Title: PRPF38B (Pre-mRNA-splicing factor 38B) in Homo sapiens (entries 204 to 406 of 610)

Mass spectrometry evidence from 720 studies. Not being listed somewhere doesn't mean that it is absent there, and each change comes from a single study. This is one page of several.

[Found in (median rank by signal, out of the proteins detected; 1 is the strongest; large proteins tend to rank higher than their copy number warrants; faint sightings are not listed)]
  glioblastoma cells [rank 2800 of 6800 (4 studies, 2200 to 3800)]
  leukemic stem/progenitor cells [rank 3000 of 7800 (1 study)]
  dermal microvascular endothelial cells [rank 2800 of 6700 (2 studies, 1700 to 4000)]
  MIA PaCa-2 cells [rank 2700 of 6100 (9 studies, middle half 2000 to 2700)]
  imBMEP-A cells [rank 2000 of 3500 (1 study)]
  THP-1 macrophages (Homo sapiens with Vaccinia virus) [rank 2900 of 7200 (1 study)]
  WaGa cells (Homo sapiens with Merkel cell polyomavirus) [rank 2200 of 4200 (1 study)]
  colon [rank 2600 of 5600 (2 studies, 2000 to 3200)]
  neuroblastoma cells [rank 2100 of 3800 (1 study)]
  HD-MB03 cells [rank 2300 of 4300 (2 studies, 2000 to 2600)]
  MOLM-13 cells [rank 2700 of 5800 (3 studies, 1400 to 3000)]
  HCT116 cells [rank 2700 of 6000 (23 studies, middle half 2100 to 3000)]
  LS174T cells [rank 2700 of 6000 (1 study)]
  OCI-AML5 cells [rank 2700 of 5900 (1 study)]
  HPAC cells [rank 2700 of 6100 (1 study)]
  embryonic stem cells [rank 3000 of 7200 (5 studies, 1500 to 4000)]
  OECM-1 cells [rank 2900 of 6700 (1 study)]
  cancer cell lines [rank 2900 of 6900 (2 studies, 2300 to 3500)]
  PLB-985 cells [rank 2700 of 5900 (1 study)]
  blood outgrowth endothelial cells [rank 3200 of 8300 (1 study)]
  OVSAHO cells [rank 2500 of 5000 (1 study)]
  A549 cells (Homo sapiens with Simian adenovirus Y25 with Severe acute respiratory syndrome coronavirus 2) [rank 2800 of 6400 (1 study)]
  HK-2 cells [rank 2400 of 4600 (2 studies, 2100 to 2700)]
  CD34+ hematopoietic stem/progenitor cells [rank 2900 of 7000 (1 study)]
  CD8+ T cell clones [rank 1900 of 2800 (1 study)]
  MM.1S cells [rank 2700 of 5600 (8 studies, middle half 2300 to 3000)]
  SW620 cells [rank 2900 of 6800 (3 studies, 1300 to 3800)]
  induced neurons [rank 3100 of 7600 (3 studies, 2500 to 5500)]
  Huh1 cells [rank 2700 of 5900 (2 studies, 2400 to 3100)]
  skin fibroblasts [rank 3100 of 7300 (2 studies, 2500 to 3600)]
  HL-60 cells [rank 2600 of 5400 (3 studies, 1600 to 2900)]
  TIG-3 cells [rank 2900 of 6700 (1 study)]
  KYSE-270 cells [rank 3300 of 8300 (1 study)]
  WM239A cells [rank 3000 of 7200 (1 study)]
  stem cell-derived cerebral organoids [rank 2700 of 5600 (1 study)]
  peripheral blood leukocytes [rank 2300 of 4100 (1 study)]
  451Lu cells [rank 2300 of 4000 (1 study)]
  T-REx-293 cells [rank 3000 of 7100 (2 studies, 3000 to 3100)]
  Panc 10.05 cells [rank 2700 of 5500 (1 study)]
  tumor [rank 2900 of 6200 (1 study)]
  exocrine pancreas [rank 3000 of 6700 (1 study)]
  RC-K8 cells [rank 3200 of 7800 (1 study)]
  tumor pericytes [rank 2700 of 5600 (1 study)]
  A431/CCKBR cells [rank 2200 of 3500 (1 study)]
  IGROV1 cells [rank 2600 of 5200 (1 study)]
  22Rv1 cells [rank 2800 of 6000 (4 studies, 2000 to 3400)]
  A549-hACE2 cells [rank 3000 of 6700 (1 study)]
  cardiac endothelial cells [rank 3400 of 8400 (1 study)]
  skin [rank 2700 of 5200 (1 study)]
  SKOV3-IP1 cells [rank 2900 of 6300 (1 study)]
  prostate cancer organoids [rank 3100 of 7100 (1 study)]
  1321N1 cells [rank 3800 of 11000 (1 study)]
  LNCaP cells [rank 3000 of 6400 (4 studies, 2700 to 3500)]
  KG-1 cells [rank 2900 of 6000 (1 study)]
  melanoma [rank 3200 of 7300 (3 studies, 3200 to 5100)]
  iPSC-derived dopaminergic neurons [rank 3500 of 8800 (1 study)]
  MUTZ-3 cells [rank 2400 of 4200 (1 study)]
  Kasumi-1 cells [rank 2700 of 5200 (2 studies, 2300 to 3100)]
  Capan-2 cells [rank 2600 of 4900 (1 study)]
  low-grade serous ovarian cancer cells [rank 2200 of 3400 (1 study)]
  SU.86.86 cells [rank 3300 of 7900 (1 study)]
  fibroblasts (Homo sapiens with Human betaherpesvirus 5) [rank 3100 of 6900 (1 study)]
  3D bone model [rank 2200 of 3300 (1 study)]
  VCaP cells [rank 3000 of 6300 (2 studies, 2600 to 3300)]
  Mono-Mac-6 cells [rank 2900 of 6000 (1 study)]
  ES-2 cells [rank 2600 of 4800 (1 study)]
  A549-hACE2 cells (Homo sapiens with Severe acute respiratory syndrome coronavirus 2) [rank 3100 of 6700 (1 study)]
  endothelial colony forming cells [rank 3500 of 8300 (1 study)]
  MM6 cells [rank 2900 of 5900 (1 study)]
  HaCaT cells [rank 3500 of 8400 (3 studies, 2300 to 3700)]
  brain endothelial cells [rank 3500 of 8500 (1 study)]
  neutrophils [rank 2400 of 3900 (2 studies, 1700 to 3000)]
  skin tumor [rank 3100 of 6500 (1 study)]
  Calu-3 cells [rank 3300 of 7400 (2 studies, 1900 to 4600)]
  kidney organoids [rank 2500 of 4200 (1 study)]
  placenta barrier model [rank 3200 of 7000 (1 study)]
  pancreatic neuroendocrine neoplasm [rank 3200 of 7000 (1 study)]
  valve interstitial cells [rank 3300 of 7600 (1 study)]
  embryoid bodies [rank 3300 of 7200 (1 study)]
  HepG2 cells [rank 3300 of 7400 (14 studies, middle half 2900 to 3900)]
  HFF-1 cells [rank 3300 of 7200 (2 studies, 3100 to 3400)]
  MelJuSo cells [rank 2700 of 5000 (2 studies, 2300 to 3200)]
  PNT1A cells [rank 2800 of 5300 (1 study)]
  pericytes [rank 3100 of 6500 (1 study)]
  PeTa cells [rank 2300 of 3700 (1 study)]
  SQ20B cells [rank 2200 of 3200 (1 study)]
  KBM-7 cells [rank 3400 of 7500 (1 study)]
  IMR-32 cells [rank 2200 of 3200 (1 study)]
  A549-ACE2 cells (Homo sapiens with Severe acute respiratory syndrome coronavirus 2) [rank 2900 of 5700 (2 studies, 2800 to 3000)]
  colon goblet cells [rank 3200 of 6800 (1 study)]
  induced regulatory T cells [rank 2300 of 3500 (1 study)]
  AC16 cells [rank 3100 of 6500 (2 studies, 3000 to 3300)]
  A549-ACE2 cells [rank 3000 of 5700 (2 studies, 2800 to 3100)]
  ML-2 cells [rank 3000 of 5800 (1 study)]
  hematopoietic stem cells [rank 2300 of 3500 (1 study)]
  OMM2.3 cells [rank 2200 of 3300 (1 study)]
  pluripotent stem cells [rank 3000 of 5600 (1 study)]
  lung endothelial cells [rank 3600 of 8500 (1 study)]
  HFFF-TERT fibroblasts (Homo sapiens with human cytomegalovirus) [rank 3000 of 5800 (1 study)]
  bone marrow plasma cells [rank 3000 of 5900 (1 study)]
  liver endothelial cells [rank 3600 of 8400 (1 study)]
  Ewing sarcoma cells [rank 3400 of 7300 (1 study)]
  KARPAS-45 cells [rank 2300 of 3400 (1 study)]
  lung tumor [rank 3000 of 5800 (2 studies, 2900 to 3200)]
  bronchoalveolar lavage fluid [rank 2700 of 4600 (1 study)]
  A549 cells [rank 3400 of 7100 (16 studies, middle half 2900 to 4100)]
  patient-derived tumoroids [rank 3200 of 6600 (1 study)]
  HFFF-TERT fibroblasts [rank 3300 of 6900 (2 studies, 3100 to 3500)]
  LM3 cells [rank 2900 of 5300 (1 study)]
  colorectal adenoma [rank 3200 of 6300 (2 studies, 2300 to 4000)]
  pericytes (Homo sapiens with Human immunodeficiency virus 1 with Severe acute respiratory syndrome coronavirus 2) [rank 3200 of 6500 (1 study)]
  293T cells [rank 2900 of 5400 (2 studies, 1900 to 4000)]
  KURAMOCHI cells [rank 2900 of 5100 (1 study)]
  HFFF-TERT fibroblasts (Homo sapiens with Vaccinia virus) [rank 3400 of 6900 (2 studies, 3100 to 3600)]
  mammary xenograft tumor (Homo sapiens with Mus musculus) [rank 3600 of 8100 (1 study)]
  MDA-MB-468 cells [rank 3000 of 5400 (4 studies, 1800 to 3600)]
  JJN-3 cells [rank 3700 of 8400 (1 study)]
  activated CD4+ T cells [rank 2400 of 3400 (1 study)]
  microglia [rank 3500 of 7200 (1 study)]
  pancreatic islets [rank 3100 of 5800 (2 studies, 3100 to 3200)]
  pericytes (Homo sapiens with Severe acute respiratory syndrome coronavirus 2) [rank 3300 of 6500 (1 study)]
  brain [rank 3300 of 6300 (1 study)]
  KMS-34 cells [rank 2800 of 4700 (1 study)]
  hTERT RPE-1 cells [rank 3700 of 7800 (2 studies, 3200 to 4100)]
  GAMG cells [rank 3400 of 6600 (1 study)]
  AGS cells [rank 3000 of 5300 (3 studies, 2700 to 3100)]
  proximal tubular epithelial cells [rank 3300 of 6400 (1 study)]
  JHOC-5 cells [rank 3400 of 6900 (2 studies, 3000 to 3900)]
  granulosa cells [rank 3200 of 5700 (1 study)]
  osteosarcoma cells [rank 3500 of 7100 (1 study)]
  astrocytes (Homo sapiens with Human immunodeficiency virus 1 with Severe acute respiratory syndrome coronavirus 2) [rank 3100 of 5600 (1 study)]
  LGG275 astrocytoma cells [rank 3000 of 5300 (1 study)]
  Huh7 cells [rank 3600 of 7400 (9 studies, middle half 2400 to 4500)]
  low-grade serous ovarian carcinoma cell lines [rank 3100 of 5500 (1 study)]
  craniopharyngioma [rank 2500 of 3600 (1 study)]
  HCT-15 cells [rank 3100 of 5400 (1 study)]
  COR-L24 cells [rank 3900 of 8500 (1 study)]
  kidney endothelial cells [rank 3900 of 8500 (1 study)]
  LM2 cells [rank 3600 of 7400 (1 study)]
  SiHa cells (Homo sapiens with Human papillomavirus type 16) [rank 2600 of 3900 (1 study)]
  OCI-AML3 cells [rank 3300 of 6000 (1 study)]
  keratinocytes [rank 2900 of 4600 (2 studies, 2400 to 3300)]
  mesenchymal stem cells [rank 3500 of 6900 (2 studies, 2800 to 4200)]
  giant cell tumor of bone cells [rank 3600 of 7000 (1 study)]
  iPSC-derived cardiomyocytes [rank 3400 of 6400 (4 studies, 2400 to 4100)]
  astrocytes [rank 3200 of 5600 (1 study)]
  astrocytes (Homo sapiens with Severe acute respiratory syndrome coronavirus 2) [rank 3200 of 5600 (1 study)]
  MRC-5 cells [rank 3000 of 4700 (2 studies, 2200 to 3700)]
  A431 cells [rank 3800 of 8000 (2 studies, 2800 to 4900)]
  iPSC-derived macrophages [rank 3700 of 7200 (2 studies, 2700 to 4600)]
  AML cells [rank 3300 of 5800 (4 studies, 2800 to 3900)]
  SK-MEL-239 cells [rank 3000 of 4700 (1 study)]
  SW1463 cells [rank 4000 of 8600 (1 study)]
  fibroblasts [rank 3700 of 7300 (3 studies, 2800 to 3900)]
  brain organoids (Homo sapiens with Oropouche virus) [rank 3200 of 5200 (1 study)]
  stem cell-derived islets [rank 3000 of 4700 (1 study)]
  HFFF-TERT fibroblasts (Homo sapiens with Human betaherpesvirus 5) [rank 3600 of 7000 (2 studies, 3100 to 4200)]
  cortical organoids [rank 3200 of 5500 (2 studies, 2800 to 3600)]
  T cells [rank 2900 of 4400 (5 studies, 1500 to 3200)]
  cholangiocytes [rank 3800 of 7500 (1 study)]
  iPSC-derived astrocytes [rank 3600 of 6900 (3 studies, 3200 to 4000)]
  Panc-1 cells [rank 3600 of 6600 (5 studies, 3200 to 4600)]
  RCC4 cells [rank 3500 of 6300 (1 study)]
  MDA-MB-415 cells [rank 2800 of 4000 (1 study)]
  testis [rank 3400 of 5700 (1 study)]
  lentoid bodies [rank 4200 of 8700 (1 study)]
  UM-UC-3 cells [rank 3200 of 5200 (1 study)]
  AC16 cells (Homo sapiens with Severe acute respiratory syndrome coronavirus 2) [rank 2900 of 4400 (1 study)]
  intestinal organoid monolayers (Homo sapiens with microbial community) [rank 3600 of 6300 (1 study)]
  ovarian tumor [rank 3900 of 7300 (3 studies, 3600 to 4300)]
  transplanted colon organoids [rank 3100 of 4700 (1 study)]
  293T cells (Homo sapiens with Severe acute respiratory syndrome coronavirus 2) [rank 3900 of 7600 (1 study)]
  synovial membrane [rank 3800 of 7000 (1 study)]
  skin organoid epidermis [rank 3800 of 7100 (1 study)]
  A1847 cells [rank 3000 of 4400 (1 study)]
  kidney tubulointerstitium [rank 3700 of 6800 (1 study)]
  umbilical vein endothelial cells [rank 3500 of 5900 (2 studies, 2600 to 4400)]
  kidney tubular epithelial cells [rank 4400 of 9200 (1 study)]
  SK-OV-3 cells [rank 3200 of 4900 (1 study)]
  fibroblasts (Homo sapiens with Murine respirovirus) [rank 3900 of 7300 (1 study)]
  ERα-CALUX cells [rank 3200 of 4700 (1 study)]
  LS1034 cells [rank 4100 of 7900 (1 study)]
  GSC456 glioblastoma stem cells [rank 3900 of 7000 (1 study)]
  adrenal gland [rank 3900 of 6900 (2 studies, 3700 to 4000)]
  HBEC3-KT cells [rank 3200 of 4600 (1 study)]
  T47D cells [rank 3600 of 5900 (3 studies, 2000 to 4100)]
  DKFZ-BT66 cells [rank 3500 of 5700 (1 study)]
  luminal progenitor cells [rank 3600 of 5800 (1 study)]
  HPNE cells [rank 3300 of 4900 (1 study)]
  A549 cells (Homo sapiens with Human adenovirus C serotype 5) [rank 3500 of 5600 (1 study)]
  cultured cancer cells [rank 4300 of 8300 (1 study)]
  MRC-5 cells (Homo sapiens with Simian adenovirus Y25 with Severe acute respiratory syndrome coronavirus 2) [rank 3600 of 5900 (1 study)]
  cardiac organoids [rank 3400 of 5100 (2 studies, 2300 to 4600)]
  DKFZ-BT40 cells [rank 3600 of 5600 (1 study)]
  NT2-D1 cells [rank 3400 of 4800 (1 study)]
  induced hepatocytes [rank 3800 of 5900 (1 study)]
  H441 cells [rank 4300 of 7600 (3 studies, 1500 to 4400)]
  jejunal enteroids [rank 4100 of 6700 (1 study)]
  renal proximal tubular epithelial cells [rank 4400 of 7500 (1 study)]
  SW1990 cells [rank 4200 of 7000 (1 study)]
  NCI-H929 cells [rank 4600 of 8500 (1 study)]
  osteoblasts [rank 4200 of 7100 (1 study)]
  dermal fibroblasts [rank 3900 of 5900 (3 studies, 3700 to 5300)]